== Glycine max LOC100782992, Importin subunit alpha ==

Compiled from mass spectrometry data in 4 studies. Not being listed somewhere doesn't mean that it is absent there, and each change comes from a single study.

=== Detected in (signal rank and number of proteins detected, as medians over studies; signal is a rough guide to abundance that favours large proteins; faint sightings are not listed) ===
- seed: rank 1700 of 3500 (1 study)
- alternative protein food: rank 2500 of 4300 (1 study)
- root: rank 3000 of 5500 (1 study)
- leaf: rank 3600 of 7200 (1 study)